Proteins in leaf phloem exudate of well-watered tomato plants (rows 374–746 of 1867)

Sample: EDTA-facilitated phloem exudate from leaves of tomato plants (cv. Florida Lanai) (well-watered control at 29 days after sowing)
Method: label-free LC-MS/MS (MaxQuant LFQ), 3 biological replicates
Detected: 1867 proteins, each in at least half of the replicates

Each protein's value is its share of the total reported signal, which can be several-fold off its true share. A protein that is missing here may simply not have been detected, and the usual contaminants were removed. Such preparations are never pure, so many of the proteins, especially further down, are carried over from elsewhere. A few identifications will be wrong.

60S ribosomal protein L10 (ACI29): 0.042%; Enoyl-[acyl-carrier-protein] reductase [NADH], chloroplastic (LOC101252237): 0.042%; Ribosomal_L28e domain-containing protein (A0A3Q7FVJ9): 0.042%; Malic enzyme (LOC101249193): 0.042%; asparagine--tRNA ligase (A0A3Q7IKX3): 0.041%; S10_plectin domain-containing protein (LOC101253133): 0.041%; Large ribosomal subunit protein eL22 (LOC101258008): 0.041%; pectinesterase (A0A3Q7F4W8): 0.041%; Sulfotransferase (A0A3Q7GCQ7): 0.041%; Photosystem I P700 chlorophyll a apoprotein A1 (psaA): 0.04%; Uncharacterized protein (A0A3Q7FTM5): 0.04%; Ribosomal_L14e domain-containing protein (LOC101262929): 0.04%; ISPH protein (HDR): 0.04%; Glycine cleavage system P protein (LOC101260070): 0.039%; Voltage-dependent anion-selective channel protein (LOC101264394): 0.039%; Calponin-homology (CH) domain-containing protein (A0A3Q7HIL7): 0.039%; Photosystem I reaction center subunit III (A0A3Q7F1E4): 0.039%; Glucose-6-phosphate 1-dehydrogenase (A0A3Q7FC02): 0.039%; Glyceraldehyde-3-phosphate dehydrogenase, cytosolic (A0A3Q7IB19): 0.039%; Glutathione peroxidase (LOC101248896): 0.038%; Protein disulfide-isomerase (A0A3Q7HI26): 0.038%; Ribosomal protein L15 (LOC101259162): 0.038%; Copper chaperone (LeCCH): 0.038%.
beta-ketoacyl-[acyl-carrier-protein] synthase III (LOC101244208): 0.038%; Fructose-bisphosphate aldolase (FBA1): 0.038%; 4HBT domain-containing protein (LOC101259914): 0.038%; Epimerase domain-containing protein (LOC101253094): 0.038%; Cytochrome c domain-containing protein (A0A3Q7J9P7): 0.038%; Macrophage migration inhibitory factor homolog (A0A3Q7IIS3): 0.038%; V-type proton ATPase subunit D (At3g58730): 0.037%; AAI domain-containing protein (LOC101250539): 0.037%; Pyrophosphate--fructose 6-phosphate 1-phosphotransferase subunit alpha (LOC101246811): 0.037%; Thioredoxin domain-containing protein (LOC101249435): 0.037%; Xylose isomerase (A0A3Q7H3B4): 0.037%; dihydroxy-acid dehydratase (LOC101264707): 0.037%; 40S ribosomal protein S16 (LOC101264114): 0.037%; 40S ribosomal protein S25 (LOC101261290): 0.037%; Ribulose bisphosphate carboxylase small subunit, chloroplastic 1 (RBCS1): 0.037%; 40S ribosomal protein S24 (A0A3Q7I5D6): 0.036%; EF-hand domain-containing protein (LOC101244743): 0.036%; Plasma membrane ATPase 2 (LHA2): 0.036%; Small ribosomal subunit protein eS17 (RPS17): 0.036%; Photosystem I reaction center subunit II, chloroplastic (psaD): 0.036%; UMP-CMP kinase (LOC101243930): 0.036%; 40S ribosomal protein S7 (LOC101268693): 0.036%; Proteasome subunit alpha type (LOC101257034): 0.036%.
Vicianin hydrolase-like (LOC101254849): 0.036%; ATP citrate synthase (LOC101261460): 0.036%; ATP synthase subunit d, mitochondrial (LOC101248453): 0.035%; Importin subunit alpha (LOC101257502): 0.035%; AA_TRNA_LIGASE_II domain-containing protein (A0A3Q7HT73): 0.035%; V-type proton ATPase subunit H (A0A3Q7HZQ4): 0.035%; PEROXIDASE_4 domain-containing protein (Q8LSK6): 0.035%; RuBisCO large subunit-binding protein subunit alpha, chloroplastic (LOC101265242): 0.035%; Ras-related protein Rab7 (LOC101263553): 0.035%; 12-oxophytodienoate reductase 1 (OPR1): 0.035%; Probable xyloglucan endotransglucosylase/hydrolase 1 (XTH1): 0.035%; 60S ribosomal protein L21 (LOC101257121): 0.035%; Molecular chaperone Hsp90-1 (Hsp90-1): 0.035%; Ubiquitin-like domain-containing protein (A0A3Q7I9N5): 0.035%; Annexin (A0A3Q7G528): 0.034%; valine--tRNA ligase (LOC101250918): 0.034%; 26S proteasome regulatory subunit 6A homolog (TBP1): 0.034%; 40S ribosomal protein S15 (LOC101249784): 0.034%; Pyrophosphate--fructose 6-phosphate 1-phosphotransferase subunit beta (PFP-BETA): 0.034%; Ubiquitin receptor RAD23 (A0A3Q7EYX0): 0.034%; Peroxiredoxin (LOC104644379): 0.034%; Citrate synthase (LOC101249011): 0.034%; Aldedh domain-containing protein (ADH12A1): 0.034%.
Constitutive plastid-lipid associated protein (CHRD): 0.034%; PEROXIDASE_4 domain-containing protein (LOC101258987): 0.034%; ADF-H domain-containing protein (LOC101264752): 0.034%; 14-3-3 protein 1 (TFT1): 0.034%; Photosystem II reaction center protein H (psbH): 0.034%; Dihydrolipoamide acetyltransferase component of pyruvate dehydrogenase complex (LOC101257857): 0.034%; Chaperonin CPN60-2, mitochondrial (LOC101250927): 0.034%; Peptidylprolyl isomerase (CIP3): 0.034%; WRKY domain-containing protein (K4CG62): 0.033%; GLTP domain-containing protein (LOC101263423): 0.033%; NADP-dependent malic enzyme, chloroplastic (P37222): 0.033%; Phosphorus transporter (LOC101258422): 0.033%; Ribosomal_L23eN domain-containing protein (LOC101246658): 0.033%; Ribosomal protein L19 (LOC101265769): 0.033%; Metacaspase (K4CWY6): 0.033%; ATP synthase 24 kDa subunit, mitochondrial (LOC101262000): 0.033%; Serine hydroxymethyltransferase (LOC101254439): 0.033%; PKS_AT domain-containing protein (A0A3Q7ERM4): 0.033%; indole-3-acetaldehyde oxidase (A0A3Q7J0Q1): 0.033%; Methionine S-methyltransferase (LOC101254039): 0.033%; 4-hydroxy-4-methyl-2-oxoglutarate aldolase (LOC101250931): 0.033%; Isocitrate lyase (P49297): 0.033%; Fe2OG dioxygenase domain-containing protein (A0A3Q7F6V7): 0.032%.
Patellin-3 (A0A3Q7IXE6): 0.032%; Heat shock protein (Lehsp100/ClpB): 0.032%; 60S ribosomal protein L18a (LOC104648652): 0.032%; Xaa-Pro aminopeptidase 2 (app2): 0.032%; Beta-adaptin-like protein (LOC101252011): 0.032%; LysM domain-containing protein (LOC101245017): 0.032%; Fructose-bisphosphate aldolase (A0A3Q7ILY0): 0.032%; Uncharacterized protein (A0A3Q7HEF3): 0.032%; Ribosomal_S17_N domain-containing protein (K4C998): 0.032%; TRASH domain-containing protein (LOC101249118): 0.031%; Transaldolase ToTAL2 (Q941R1): 0.031%; ATP synthase subunit O, mitochondrial (LOC101244808): 0.031%; phosphoglycolate phosphatase (LOC101249417): 0.031%; WEB family protein, chloroplastic (A0A3Q7FQA1): 0.031%; D-3-phosphoglycerate dehydrogenase (LOC101246616): 0.031%; Pectinesterase (A0A3Q7HGG4): 0.031%; Fructokinase 3 (A0A3Q7FAI2): 0.031%; Ferredoxin-1, chloroplastic (SEND33): 0.031%; Calmodulin (CALM1): 0.031%; 3-isopropylmalate dehydrogenase (LOC101247914): 0.031%; Fructose-bisphosphate aldolase (FBA2): 0.031%; Guanosine nucleotide diphosphate dissociation inhibitor (LOC101261051): 0.03%; Protein disulfide-isomerase (A0A3Q7GX88): 0.03%.
Flavodoxin-like domain-containing protein (LOC101245803): 0.03%; Actin-41 (Q96482): 0.03%; 60S ribosomal protein L36 (A0A3Q7EL64): 0.03%; biotin carboxylase (A0A3Q7ES85): 0.03%; L-ascorbate oxidase homolog (LOC101263571): 0.03%; Ubiquitin (Q40164): 0.03%; 60S ribosomal protein L34 (A0A3Q7GDM4): 0.03%; Chlorophyll a-b binding protein 4, chloroplastic (CAB4/CAB5): 0.03%; Epimerase domain-containing protein (A0A3Q7I5A7): 0.03%; X8 domain-containing protein (A0A3Q7FTN2): 0.03%; Aldo_ket_red domain-containing protein (LOC101265522): 0.03%; Peroxiredoxin (LOC101251323): 0.03%; Phytocyanin domain-containing protein (A0A3Q7J606): 0.03%; EF1_GNE domain-containing protein (A0A3Q7EMP9): 0.03%; NAC-A/B domain-containing protein (A0A3Q7IKU9): 0.029%; EF-hand domain-containing protein (LOC101262051): 0.029%; Ascorbate peroxidase (APX): 0.029%; CCT-theta (LOC101262749): 0.029%; 3-hydroxyisobutyryl-CoA hydrolase (LOC101263879): 0.029%; Fen-interacting protein 3 (Fni3): 0.029%; alpha-L-fucosidase (A0A3Q7J033): 0.029%; Alkaline/neutral invertase (A0A3Q7GBX5): 0.028%; Aldedh domain-containing protein (A0A3Q7GM08): 0.028%.
Putative spermine synthase (SPM1): 0.028%; AAA domain-containing protein (LOC101267617): 0.028%; Methanethiol oxidase (LOC101249583): 0.028%; Uncharacterized protein (A0A3Q7JKS3): 0.028%; SKP1-like protein (A0A3Q7IWT8): 0.028%; glutathione transferase (LOC101248052): 0.028%; Farnesyl pyrophosphate synthase (FPS1): 0.028%; F-ATPase gamma subunit (LOC101253342): 0.028%; Photosystem I P700 chlorophyll a apoprotein A2 (psaB): 0.028%; Uncharacterized protein (A0A3Q7FNQ5): 0.028%; WD_REPEATS_REGION domain-containing protein (LOC101261454): 0.027%; 3-oxoacyl-[acyl-carrier-protein] reductase (LOC101255205): 0.027%; UBA_e1_C domain-containing protein (LOC101253520): 0.027%; Isopentenyl diphosphate isomerase (IPI2): 0.027%; PITH domain-containing protein (LOC101263466): 0.027%; PITH domain-containing protein (A0A3Q7HQI3): 0.027%; Terpene synthase 19 (R9R6M9): 0.027%; Ethylene-responsive small GTP-binding protein (ER43): 0.027%; Chlorophyll a-b binding protein CP24 10A, chloroplastic (CAP10A): 0.027%; 60S ribosomal protein L23 (LOC101263520): 0.027%; FAS1 domain-containing protein (A0A3Q7J5M9): 0.027%; AAA domain-containing protein (A0A3Q7H4V9): 0.027%; Proteasome subunit alpha type (LOC101247839): 0.027%.
40S ribosomal protein S8 (LOC101267653): 0.027%; Peptidyl-prolyl cis-trans isomerase (A0A3Q7H1T0): 0.027%; PCI domain-containing protein (LOC101244534): 0.027%; FAD-binding PCMH-type domain-containing protein (LOC101252744): 0.027%; Glyco_18 domain-containing protein (LOC101257783): 0.026%; GTP-binding protein SAR1A (LOC101244997): 0.026%; Uncharacterized protein (LOC101257132): 0.026%; GH16 domain-containing protein (XTH9): 0.026%; Polyadenylate-binding protein (LOC101261596): 0.026%; 40S ribosomal protein S23 (K4D3L7): 0.026%; T-complex protein 1 subunit delta (LOC101246121): 0.026%; DHFR domain-containing protein (A0A3Q7EUX7): 0.026%; DNA-directed RNA polymerase (A0A3Q7H7Q7): 0.026%; Peptidase A1 domain-containing protein (LOC101248557): 0.026%; Peptidase_S9 domain-containing protein (A0A3Q7IG68): 0.026%; S-formylglutathione hydrolase (LOC101260331): 0.026%; Strictosidine synthase conserved region domain-containing protein (A0A3Q7FQH2): 0.026%; Hsc70 (Hsc70): 0.026%; Aminomethyltransferase (LOC101249137): 0.026%; Coatomer subunit beta (A0A3Q7J9P5): 0.026%; RRM domain-containing protein (LOC101260765): 0.026%; Cytochrome b6-f complex iron-sulfur subunit (LOC101243864): 0.026%; glycerate dehydrogenase (LOC100191110): 0.026%.
STI1 domain-containing protein (LOC101245387): 0.026%; 60S ribosomal protein L27 (A0A3Q7GZ83): 0.026%; TPR_REGION domain-containing protein (A0A3Q7IRF8): 0.026%; Chlorophyll a-b binding protein 8, chloroplastic (CAB8): 0.025%; Acid beta-fructofuranosidase (TIV1): 0.025%; Thioredoxin (LOC101245904): 0.025%; Calnexin-like protein (LeCNX61.0): 0.025%; Aminotran_1_2 domain-containing protein (LOC101246035): 0.025%; Chitin-binding type-1 domain-containing protein (LOC101267358): 0.025%; fn3_6 domain-containing protein (A0A3Q7G5Y8): 0.025%; Bet_v_1 domain-containing protein (A0A3Q7FZ69): 0.025%; Plasma membrane-associated cation-binding protein 1 (LOC101260974): 0.025%; L-arabinokinase (A0A3Q7H8W1): 0.025%; RRM domain-containing protein (LOC544064): 0.025%; Glutamate-1-semialdehyde 2,1-aminomutase, chloroplastic (Q40147): 0.025%; ATP synthase subunit b, chloroplastic (atpF): 0.025%; 6-phosphogluconate dehydrogenase, decarboxylating (A0A3Q7FY79): 0.025%; Thioredoxin reductase (LOC101260797): 0.025%; UDP-N-acetylglucosamine pyrophosphorylase (LOC101262173): 0.025%; phosphoenolpyruvate carboxykinase (ATP) (A0A3Q7G9B3): 0.024%; Formate dehydrogenase, mitochondrial (fdh): 0.024%; Pyruvate dehydrogenase E1 component subunit alpha (A0A3Q7GC36): 0.024%; OTU domain-containing protein (LOC101248409): 0.024%.
Aldo_ket_red domain-containing protein (LOC101248625): 0.024%; Cyanate hydratase (CYN): 0.024%; Amino_oxidase domain-containing protein (LOC101252005): 0.024%; phosphopyruvate hydratase (A0A3Q7FQG3): 0.024%; Proteasome subunit alpha type (LOC101253544): 0.024%; DJ-1/PfpI domain-containing protein (A0A3Q7HEC9): 0.024%; Ferredoxin (A0A3Q7IIT3): 0.024%; Coatomer subunit beta (LOC101265667): 0.024%; Enolase (Q42887): 0.023%; Oxoglutarate/malate translocator (A0A3Q7E7D4): 0.023%; Acetyl-CoA C-acetyltransferase (A0A3Q7I756): 0.023%; Profilin-2 (Q93YG7): 0.023%; Wound/stress protein (LOC543932): 0.023%; trans-cinnamate 4-monooxygenase (A0A3Q7HXX4): 0.023%; RRM domain-containing protein (A0A3Q7FPR2): 0.023%; Subtilisin-like protease (Phyt1): 0.023%; Peptidase A1 domain-containing protein (LOC101254288): 0.023%; Alpha-mannosidase (A0A3Q7F7P0): 0.023%; Lactoylglutathione lyase (GLX1): 0.023%; PII-like protein (GLB1): 0.023%; Ubiquitin-fold modifier 1 (A0A3Q7JDM3): 0.023%; Glycosyltransferase (LOC101260093): 0.023%; GrpE protein homolog (A0A3Q7IKY6): 0.022%.
Transket_pyr domain-containing protein (A0A3Q7IS63): 0.022%; Obg-like ATPase 1 (LOC101266277): 0.022%; Proteasome subunit alpha type (LOC101266633): 0.022%; Carboxypeptidase (LOC101258820): 0.022%; mitochondrial processing peptidase (A0A3Q7GGP4): 0.022%; FBPase domain-containing protein (LOC101260852): 0.022%; SEC7 domain-containing protein (A0A3Q7GH03): 0.022%; Porphobilinogen deaminase, chloroplastic (LOC101257684): 0.022%; T-complex protein 1 subunit zeta (LOC101258617): 0.022%; Glyceraldehyde-3-phosphate dehydrogenase (GAPDH): 0.022%; Pathogenesis-related protein 5-like (A0A3Q7H2L1): 0.022%; HATPase_c domain-containing protein (LOC101254814): 0.022%; Spermidine synthase (SPDSYN): 0.022%; PsaL domain-containing protein (A0A3Q7H287): 0.022%; Protein-L-isoaspartate O-methyltransferase (A0A3Q7FR83): 0.022%; Aldedh domain-containing protein (ALDH11A3a): 0.022%; Elongation factor Tu (LOC101245244): 0.022%; Aspartate aminotransferase (LOC101244012): 0.021%; Protein disulfide-isomerase (LOC101257163): 0.021%; Uncharacterized protein (A0A3Q7F1Z4): 0.021%; Probable phospholipid hydroperoxide glutathione peroxidase (GPXle-1): 0.021%; PKS_ER domain-containing protein (LOC101268548): 0.021%; Stress-response A/B barrel domain-containing protein (A0A3Q7H8X5): 0.021%.
Ketol-acid reductoisomerase, chloroplastic (A0A3Q7HC76): 0.021%; Alcohol acyl transferase (AAT2): 0.021%; Short-chain dehydrogenase reductase 3b-like (LOC101259369): 0.021%; Cytochrome b6 (petB): 0.021%; Cystathionine gamma synthase (CGS): 0.021%; Uncharacterized protein (A0A3Q7G4Y3): 0.021%; FAS1 domain-containing protein (LOC101244241): 0.021%; isoleucine--tRNA ligase (LOC101253854): 0.021%; Histidinol dehydrogenase, chloroplastic (LOC101243855): 0.021%; 14_3_3 domain-containing protein (A0A3Q7JBH3): 0.021%; UDP-glucose 4,6-dehydratase (A0A3Q7HE62): 0.021%; 14-3-3 protein 8 (TFT8): 0.021%; ACT domain-containing protein ACR (LOC101267668): 0.021%; Cytochrome b559 subunit alpha (psbE): 0.021%; Oxygen-evolving enhancer protein 1, chloroplastic (OEE1): 0.021%; Glycosyltransferase N-terminal domain-containing protein (A0A3Q7IZR8): 0.02%; Non-specific lipid-transfer protein 1 (TSW12): 0.02%; Glucose-1-phosphate adenylyltransferase small subunit, chloroplastic (Q42882): 0.02%; Glutamate dehydrogenase (GDH1): 0.02%; M16C_associated domain-containing protein (A0A3Q7ESN3): 0.02%; ATP synthase subunit b', chloroplastic (A0A3Q7GZ74): 0.02%; Peptidase A1 domain-containing protein (LOC101256007): 0.02%; Allene oxide synthase 2, chloroplastic (AOS2): 0.02%.
Aminotran_1_2 domain-containing protein (A0A3Q7GY85): 0.02%; Uncharacterized protein (LOC101246758): 0.02%; Cytochrome f (petA): 0.02%; T-complex protein 1 subunit epsilon (LOC101251777): 0.02%; NAD(P)-bd_dom domain-containing protein (LOC101257969): 0.02%; Elongation factor Tu (LOC101268512): 0.02%; PHB domain-containing protein (A0A3Q7IB34): 0.02%; UBX domain-containing protein (LOC101244442): 0.02%; K Homology domain-containing protein (A0A3Q7JDH7): 0.02%; Isocitrate dehydrogenase (LOC101255848): 0.02%; Protein SGT1 homolog (K4BEI9): 0.02%; PKS_ER domain-containing protein (LOC101250635): 0.02%; 3-phosphoshikimate 1-carboxyvinyltransferase, chloroplastic (P10748): 0.02%; Pyruvate dehydrogenase E1 component subunit alpha (A0A3Q7J330): 0.02%; Clathrin light chain (LOC101266991): 0.02%; AA_TRNA_LIGASE_II domain-containing protein (A0A3Q7FU99): 0.019%; Arginine biosynthesis bifunctional protein ArgJ, chloroplastic (LOC101265059): 0.019%; Pectate lyase superfamily protein domain-containing protein (LOC101264974): 0.019%; N-carbamoylputrescine amidase (CPA): 0.019%; Transcription factor Pur-alpha 1 (A0A3Q7EDB7): 0.019%; Transket_pyr domain-containing protein (LOC101259749): 0.019%; Eukaryotic translation initiation factor 3 subunit A (A0A3Q7HZS6): 0.019%; Aspartyl aminopeptidase (A0A3Q7FNP5): 0.019%.
Clathrin heavy chain (LOC101250125): 0.019%; Diphosphomevalonate decarboxylase (MDC): 0.019%; CBS domain-containing protein (LOC101250246): 0.019%; RING-type domain-containing protein (A0A3Q7HG48): 0.019%; ATP synthase subunit gamma, mitochondrial (A0A3Q7FRU0): 0.019%; S1 motif domain-containing protein (LOC101257451): 0.019%; SERPIN domain-containing protein (LOC112940027): 0.019%; Remorin 1 (rem-1): 0.019%; Photosystem II 22 kDa protein, chloroplastic (PSBS): 0.019%; PALP domain-containing protein (LOC101244777): 0.019%; HATPase_c domain-containing protein (HSP90): 0.018%; Peptidase_M24 domain-containing protein (A0A3Q7H112): 0.018%; DUF3700 domain-containing protein (A0A3Q7I7U0): 0.018%; Nucleoside diphosphate kinase (A0A3Q7FR94): 0.018%; Succinate dehydrogenase [ubiquinone] flavoprotein subunit, mitochondrial (LOC101256641): 0.018%; Proteasome subunit beta type-4 (A0A3Q7IZW2): 0.018%; Isocitrate dehydrogenase (A0A3Q7HUE5): 0.018%; PPM-type phosphatase domain-containing protein (A0A3Q7GP46): 0.018%; DUF7705 domain-containing protein (LOC101260262): 0.018%; Similar to aquaporin (LOC778315): 0.018%; Glyoxisomal malate dehydrogenase (gMDH): 0.018%; Probable 6-phosphogluconolactonase (LOC101263711): 0.018%; ADF-H domain-containing protein (LOC101251888): 0.018%.
Pyruvate dehydrogenase E1 component subunit beta (LOC101266731): 0.018%; PCI domain-containing protein (LOC101267619): 0.018%; Glutathione S-transferase-like protein (A8DUB0): 0.018%; GH10 domain-containing protein (A0A3Q7G9I3): 0.018%; glutamate--tRNA ligase (LOC101244420): 0.018%; Malic enzyme (A0A3Q7EKQ6): 0.018%; AA_TRNA_LIGASE_II domain-containing protein (A0A3Q7EPA9): 0.018%; HP domain-containing protein (LOC101259383): 0.018%; Lysine--tRNA ligase (A0A3Q7HVI2): 0.018%; NADH dehydrogenase [ubiquinone] iron-sulfur protein 1, mitochondrial (LOC101263481): 0.018%; Uncharacterized protein (LOC101245031): 0.018%; DLH domain-containing protein (LOC101248912): 0.018%; LRRNT_2 domain-containing protein (LOC101266265): 0.017%; MPN domain-containing protein (LOC101267337): 0.017%; Glycosyltransferase (LOC101245532): 0.017%; 2-hydroxyacyl-CoA lyase (LOC101264774): 0.017%; Aconitase/3-isopropylmalate dehydratase large subunit alpha/beta/alpha domain-containing protein (A0A3Q7FF30): 0.017%; 4-hydroxy-4-methyl-2-oxoglutarate aldolase (K4BNY4): 0.017%; Dipeptidylpeptidase IV N-terminal domain-containing protein (A0A3Q7GQ57): 0.017%; Geranylgeranyl diphosphate reductase, chloroplastic (LOC101262299): 0.017%; 40S ribosomal protein S16 (A0A3Q7F0F8): 0.017%; ATP synthase subunit beta (A0A3Q7FAC9): 0.017%; MI domain-containing protein (A0A3Q7FR28): 0.017%.
LeArcA1 protein (LeArcA1): 0.017%; Catalase isozyme 2 (CAT2): 0.017%; glutathione transferase (A0A3Q7HGQ5): 0.017%; Thioredoxin reductase (A0A3Q7F5X6): 0.017%; 1-deoxy-D-xylulose-5-phosphate reductoisomerase (A0A3Q7FSH7): 0.017%; Xylulose kinase (LOC101244576): 0.017%; PKS_ER domain-containing protein (LOC101248372): 0.017%; Pectinesterase (LOC101247960): 0.017%; ATP synthase delta chain, chloroplastic (A0A3Q7JX44): 0.017%; xyloglucan:xyloglucosyl transferase (A0A3Q7HDN4): 0.017%; Uncharacterized protein (LOC101260057): 0.017%; Exportin-1 (Xpo1): 0.017%; NAD(P)-bd_dom domain-containing protein (LOC101245288): 0.017%; Pathogenesis-related leaf protein 6 (PR1B1): 0.016%; Phosphoglycerate mutase family protein (LOC101243998): 0.016%; phosphoglucomutase (alpha-D-glucose-1,6-bisphosphate-dependent) (LOC101267287): 0.016%; Uncharacterized protein (LOC101247450): 0.016%; Thioredoxin domain-containing protein (A0A3Q7GIG7): 0.016%; 3-dehydroquinate synthase, chloroplastic (DHQS): 0.016%; XendoU domain-containing protein (LOC101254411): 0.016%; Uncharacterized protein (LOC101265008): 0.016%; Dehydroquinate dehydratase/shikimate:NADP oxidoreductase (LOC543548): 0.016%; Bulb-type lectin domain-containing protein (A0A3Q7HEE3): 0.016%.
Membrane protein of ER body-like protein (LOC101245142): 0.016%; Tubulin beta chain (LOC101265829): 0.016%; Nitrilase/cyanide hydratase and apolipoprotein N-acyltransferase family protein (A0A3Q7IIW4): 0.016%; AAI domain-containing protein (LOC101268708): 0.016%; Importin N-terminal domain-containing protein (LOC101260377): 0.016%.